# Phosphosite changes after 56 hours of PORCN inhibition in HPAF-II pancreatic cancer xenografts in mice (1 to 153 of 306)

Orthotopic tumours of the human HPAF-II pancreatic cancer line, which depends on Wnt signalling, were grown in NSG mice. The mice were given the PORCN inhibitor ETC-159 or vehicle for 56 hours. PORCN is needed for Wnt ligands to be secreted, so ETC-159 blocks Wnt pathway activity. Phosphopeptides were enriched from tumour digests with titanium dioxide and measured by label-free mass spectrometry.

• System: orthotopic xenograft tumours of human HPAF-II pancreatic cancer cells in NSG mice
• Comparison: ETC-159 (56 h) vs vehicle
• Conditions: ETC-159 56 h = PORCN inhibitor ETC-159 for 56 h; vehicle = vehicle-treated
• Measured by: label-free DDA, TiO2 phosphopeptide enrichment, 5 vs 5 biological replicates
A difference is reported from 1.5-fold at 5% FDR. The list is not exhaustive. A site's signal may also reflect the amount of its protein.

Of 4402 phosphorylation sites compared, 153 were higher and 153 lower in “ETC-159 56 h” than in “vehicle”.

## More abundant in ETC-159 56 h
Gene	Residue	Protein id	Name	Fold change	Same direction in
AHNAK	S5782	Q09666	Neuroblast differentiation-associated protein AHNAK	11x	5/5
AHNAK	S5780	Q09666	Neuroblast differentiation-associated protein AHNAK	9.9x	5/5
GPA33	S313	Q99795	Cell surface A33 antigen	7.2x	5/5
KAT7	S135 and/or S136 and/or S138	O95251	Histone acetyltransferase KAT7	6.2x	5/5
LAD1	S38	O00515	Ladinin-1	5.1x	5/5
SMARCC2	S302	Q8TAQ2	SWI/SNF complex subunit SMARCC2	5.1x	5/5
SMPD3	S289	Q9NY59	Sphingomyelin phosphodiesterase 3	4.8x	3/3
PCIF1	T150	Q9H4Z3	mRNA (2'-O-methyladenosine-N(6)-)-methyltransferase	4.6x	5/5
RPS6KA3	S375	P51812	Ribosomal protein S6 kinase alpha-3	4.4x	5/5
RELCH	S54 and/or S56	Q9P260	RAB11-binding protein RELCH	4.3x	4/4
RNF169	S368 and/or S371 and/or S374	Q8NCN4	E3 ubiquitin-protein ligase RNF169	4.3x	5/5
SCEL	S196	O95171	Sciellin	4.1x	5/5
GAPDH	S83	P04406	Glyceraldehyde-3-phosphate dehydrogenase	4.1x	5/5
PCIF1	S144	Q9H4Z3	mRNA (2'-O-methyladenosine-N(6)-)-methyltransferase	3.6x	5/5
NBEAL2	S1309	Q6ZNJ1	Neurobeachin-like protein 2	3.4x	5/5
COL17A1	S172 and/or S174	Q9UMD9	Collagen alpha-1(XVII) chain	3.2x	5/5
NHERF1	S294	O14745	Na(+)/H(+) exchange regulatory cofactor NHE-RF1	3.2x	5/5
LMO7	T990	Q8WWI1	LIM domain only protein 7	3.1x	5/5
SMPD3	S294	Q9NY59	Sphingomyelin phosphodiesterase 3	3.1x	5/5
PURB	S304	Q96QR8	Transcriptional regulator protein Pur-beta	3.1x	5/5
SMPD3	S291	Q9NY59	Sphingomyelin phosphodiesterase 3	3.1x	5/5
BCL7C	S122	Q8WUZ0	B-cell CLL/lymphoma 7 protein family member C	3x	4/4
MLPH	S463	Q9BV36	Melanophilin	2.9x	5/5
LMO7	S988	Q8WWI1	LIM domain only protein 7	2.9x	5/5
CLASP1	S649	Q7Z460	CLIP-associating protein 1	2.9x	3/3
PCDH1	S984	Q08174	Protocadherin-1	2.9x	5/5
MLPH	T458	Q9BV36	Melanophilin	2.9x	5/5
TMEM45B	S270	Q96B21	Transmembrane protein 45B	2.7x	5/5
NIBAN2	S641	Q96TA1	Protein Niban 2	2.7x	5/5
RALGAPB	S729	Q86X10	Ral GTPase-activating protein subunit beta	2.6x	3/3
PCDH1	S973	Q08174	Protocadherin-1	2.6x	5/5
ARHGAP32	S47	A7KAX9	Rho GTPase-activating protein 32	2.6x	5/5
C6orf132	S279	Q5T0Z8	Uncharacterized protein C6orf132	2.6x	2/2
MPRIP	S289 and/or S292	Q6WCQ1	Myosin phosphatase Rho-interacting protein	2.6x	5/5
ZNF185	S153	O15231	Zinc finger protein 185	2.6x	5/5
NHERF1	T293	O14745	Na(+)/H(+) exchange regulatory cofactor NHE-RF1	2.5x	5/5
TJP2	S292 and/or S294	Q9UDY2	Tight junction protein 2	2.5x	5/5
ARHGAP23	S361 and/or S372	Q9P227	Rho GTPase-activating protein 23	2.5x	5/5
MICALL2	S660	Q8IY33	MICAL-like protein 2	2.5x	5/5
CDS1	T41	Q92903	Phosphatidate cytidylyltransferase 1	2.5x	5/5
PLEKHA6	S247 and/or S251	Q9Y2H5	Pleckstrin homology domain-containing family A member 6	2.5x	5/5
EPS8L1	S552	Q8TE68	Epidermal growth factor receptor kinase substrate 8-like protein 1	2.5x	5/5
ACIN1	S210 and/or S216	Q9UKV3	Apoptotic chromatin condensation inducer in the nucleus	2.4x	3/3
EPS8L3	S201	Q8TE67	Epidermal growth factor receptor kinase substrate 8-like protein 3	2.4x	3/3
FAM83E	S384	Q2M2I3	Protein FAM83E	2.4x	5/5
FAM83E	S387	Q2M2I3	Protein FAM83E	2.4x	5/5
CTTN	S426	Q14247	Src substrate cortactin	2.4x	5/5
COL17A1	S93	Q9UMD9	Collagen alpha-1(XVII) chain	2.4x	5/5
ARHGAP1	S47	Q07960	Rho GTPase-activating protein 1	2.4x	5/5
EPS8L1	S549	Q8TE68	Epidermal growth factor receptor kinase substrate 8-like protein 1	2.4x	4/4
TJP2	S296	Q9UDY2	Tight junction protein 2	2.3x	5/5
SCEL	S389	O95171	Sciellin	2.3x	5/5
TC2N	S218	Q8N9U0	Tandem C2 domains nuclear protein	2.3x	4/4
LAD1	S39	O00515	Ladinin-1	2.3x	5/5
CBLB	S480	Q13191	E3 ubiquitin-protein ligase CBL-B	2.3x	5/5
TRIP10	S298	Q15642	Cdc42-interacting protein 4	2.3x	4/4
ARHGAP1	S50	Q07960	Rho GTPase-activating protein 1	2.2x	5/5
COL17A1	S85	Q9UMD9	Collagen alpha-1(XVII) chain	2.2x	5/5
TSC22D4	S279	Q9Y3Q8	TSC22 domain family protein 4	2.2x	5/5
RAI14	S286	Q9P0K7	Ankycorbin	2.2x	5/5
RAI14	S281	Q9P0K7	Ankycorbin	2.2x	5/5
EPS8L3	S205	Q8TE67	Epidermal growth factor receptor kinase substrate 8-like protein 3	2.2x	5/5
BCL9L	T957	Q86UU0	B-cell CLL/lymphoma 9-like protein	2.2x	4/4
AKAP13	S1929	Q12802	A-kinase anchor protein 13	2.2x	5/5
SOWAHB	S450 and/or S452	A6NEL2	Ankyrin repeat domain-containing protein SOWAHB	2.2x	4/4
MON1B	S61	Q7L1V2	Vacuolar fusion protein MON1 homolog B	2.2x	5/5
IRS2	S388 and/or S391	Q9Y4H2	Insulin receptor substrate 2	2.2x	4/4
LRBA	S1135	P50851	Lipopolysaccharide-responsive and beige-like anchor protein	2.2x	5/5
ARHGEF2	S956	Q92974	Rho guanine nucleotide exchange factor 2	2.2x	5/5
TRIP10	S299	Q15642	Cdc42-interacting protein 4	2.2x	3/3
TPRN	S264	Q4KMQ1	Taperin	2.2x	4/4
LARP6	S447 and/or S451	Q9BRS8	La-related protein 6	2.2x	5/5
BAIAP2L1	S261	Q9UHR4	BAR/IMD domain-containing adapter protein 2-like 1	2.2x	5/5
MLPH	S159	Q9BV36	Melanophilin	2.2x	5/5
TJP3	S112	O95049	Tight junction protein ZO-3	2.2x	5/5
PPID	S201	Q08752	Peptidyl-prolyl cis-trans isomerase D	2.2x	5/5

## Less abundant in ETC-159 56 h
Gene name	Site	Accession	Description	Fold change	Same direction in
CCDC86	S58	Q9H6F5	Coiled-coil domain-containing protein 86	19x	2/2
NOLC1	T607 and/or T610	Q14978	Nucleolar and coiled-body phosphoprotein 1	7.8x	4/4
MYBBP1A	S1163	Q9BQG0	Myb-binding protein 1A	7.5x	3/3
POLA2	S141	Q14181	DNA polymerase alpha subunit B	7.2x	2/2
POLA2	S152	Q14181	DNA polymerase alpha subunit B	7.2x	2/2
MKI67	S2344	P46013	Proliferation marker protein Ki-67	5.7x	5/5
MAP4	T571	P27816	Microtubule-associated protein 4	5.6x	3/3
GINS4	S12	Q9BRT9	DNA replication complex GINS protein SLD5	5.5x	2/2
LMNB1	S23	P20700	Lamin-B1	5.1x	5/5
MKI67	S357	P46013	Proliferation marker protein Ki-67	5x	2/2
BCCIP	S112 and/or S115	Q9P287	BRCA2 and CDKN1A-interacting protein	4.9x	3/3
MKI67	S308	P46013	Proliferation marker protein Ki-67	4.8x	3/3
LMNB1	T20	P20700	Lamin-B1	4.8x	4/4
FLNA	S1084	P21333	Filamin-A	4.8x	4/4
CHAF1B	S429	Q13112	Chromatin assembly factor 1 subunit B	4.7x	3/3
NUCKS1	S181	Q9H1E3	Nuclear ubiquitous casein and cyclin-dependent kinase substrate 1	4.6x	4/4
LIG1	S76	P18858	DNA ligase 1	4.6x	5/5
EZH2	S380	Q15910	Histone-lysine N-methyltransferase EZH2	4.5x	3/3
GTSE1	S594	Q9NYZ3	G2 and S phase-expressed protein 1	4.4x	4/4
GTSE1	S599	Q9NYZ3	G2 and S phase-expressed protein 1	4.3x	4/4
OSBPL8	S65 and/or S68	Q9BZF1	Oxysterol-binding protein-related protein 8	4.3x	4/4
CDK2	T14 and/or Y15	P24941	Cyclin-dependent kinase 2	4.2x	4/4
LAD1	S121	O00515	Ladinin-1	4.2x	5/5
HSF1	S363	Q00613	Heat shock factor protein 1	4.2x	5/5
LMNB1	S391	P20700	Lamin-B1	4.2x	5/5
LMNB1	S393	P20700	Lamin-B1	4.2x	5/5
NDRG2	S328	Q9UN36	Protein NDRG2	4.1x	4/4
TP53BP1	S1673 and/or S1678	Q12888	TP53-binding protein 1	4x	5/5
KPNA2	S62	P52292	Importin subunit alpha-1	3.9x	5/5
TIMELESS	S1173	Q9UNS1	Protein timeless homolog	3.9x	3/3
POLE3	S122	Q9NRF9	DNA polymerase epsilon subunit 3	3.8x	3/3
LIG1	S66	P18858	DNA ligase 1	3.7x	5/5
EEPD1	S16 and/or S19	Q7L9B9	Endonuclease/exonuclease/phosphatase family domain-containing protein 1	3.7x	4/4
TOP2A	S1377	P11388	DNA topoisomerase 2-alpha	3.7x	5/5
NDRG1	S330	Q92597	Protein NDRG1	3.6x	5/5
TOP2A	S1374	P11388	DNA topoisomerase 2-alpha	3.6x	5/5
TOP2A	S1525	P11388	DNA topoisomerase 2-alpha	3.5x	2/2
EPB41L1	T550	Q9H4G0	Band 4.1-like protein 1	3.3x	5/5
MKI67	S2828	P46013	Proliferation marker protein Ki-67	3.3x	2/2
WDHD1	S868	O75717	WD repeat and HMG-box DNA-binding protein 1	3.2x	4/4
PDS5B	T1370	Q9NTI5	Sister chromatid cohesion protein PDS5 homolog B	3.1x	2/2
RRP1B	S736	Q14684	Ribosomal RNA processing protein 1 homolog B	3.1x	3/3
RRP1B	S732	Q14684	Ribosomal RNA processing protein 1 homolog B	3.1x	4/4
EML4	T160	Q9HC35	Echinoderm microtubule-associated protein-like 4	3x	5/5
DDX21	S89	Q9NR30	Nucleolar RNA helicase 2	3x	4/4
TCOF1	S1378	Q13428	Treacle protein	3x	2/2
SPINDOC	S251	Q9BUA3	Spindlin interactor and repressor of chromatin-binding protein	3x	5/5
BAZ1A	S1413	Q9NRL2	Bromodomain adjacent to zinc finger domain protein 1A	3x	5/5
ADD3	S677	Q9UEY8	Gamma-adducin	2.9x	5/5
ADD3	S681	Q9UEY8	Gamma-adducin	2.9x	3/3
CCDC86	S113	Q9H6F5	Coiled-coil domain-containing protein 86	2.8x	5/5
PAXX	S148	Q9BUH6	Protein PAXX	2.8x	5/5
ATRX	S34	P46100	Transcriptional regulator ATRX	2.8x	4/4
AHNAK	S41	Q09666	Neuroblast differentiation-associated protein AHNAK	2.8x	5/5
NCAPH2	S284	Q6IBW4	Condensin-2 complex subunit H2	2.8x	5/5
UBAP2L	S439	Q14157	Ubiquitin-associated protein 2-like	2.7x	5/5
SPINDOC	S248	Q9BUA3	Spindlin interactor and repressor of chromatin-binding protein	2.7x	4/4
SLC6A14	S19	Q9UN76	Sodium- and chloride-dependent neutral and basic amino acid transporter B(0+)	2.7x	5/5
MAP1S	S655	Q66K74	Microtubule-associated protein 1S	2.6x	3/3
CEP170	S1529	Q5SW79	Centrosomal protein of 170 kDa	2.6x	3/3
TCOF1	S1111	Q13428	Treacle protein	2.6x	3/3
RAD18	S471	Q9NS91	E3 ubiquitin-protein ligase RAD18	2.6x	4/4
MARCKS	S135	P29966	Myristoylated alanine-rich C-kinase substrate	2.6x	3/3
MSH6	S227	P52701	DNA mismatch repair protein Msh6	2.6x	5/5
MARCKS	S27	P29966	Myristoylated alanine-rich C-kinase substrate	2.6x	5/5
RSF1	S227	Q96T23	Remodeling and spacing factor 1	2.5x	5/5
BNIP3L	S120	O60238	BCL2/adenovirus E1B 19 kDa protein-interacting protein 3-like	2.5x	5/5
SLC6A14	S22	Q9UN76	Sodium- and chloride-dependent neutral and basic amino acid transporter B(0+)	2.4x	4/4
STUB1	S19 and/or S23	Q9UNE7	E3 ubiquitin-protein ligase CHIP	2.4x	2/2
ZKSCAN1	S13	P17029	Zinc finger protein with KRAB and SCAN domains 1	2.4x	5/5
MCM2	S139	P49736	DNA replication licensing factor MCM2	2.4x	5/5
ADD3	S673	Q9UEY8	Gamma-adducin	2.4x	5/5
MAP1S	S657	Q66K74	Microtubule-associated protein 1S	2.4x	4/4
SPTBN1	S2341	Q01082	Spectrin beta chain, non-erythrocytic 1	2.4x	4/4
WASF2	S308	Q9Y6W5	Actin-binding protein WASF2	2.4x	5/5
PRP4K	S578	Q13523	Serine/threonine-protein kinase PRP4 homolog	2.3x	5/5
HIRIP3	S196	Q9BW71	HIRA-interacting protein 3	2.3x	5/5

Sites on replication and mitosis proteins are lower after treatment, including Ki-67, POLA2, GINS4, DNA ligase 1 and lamin B1, consistent with reduced proliferation. Higher sites include two on AHNAK, one on the intestinal-type surface antigen GPA33 and one on RSK2 (RPS6KA3 S375), a MAPK-activated kinase. The mouse host contributes stroma to these tumours, and the data were matched only to human sequences.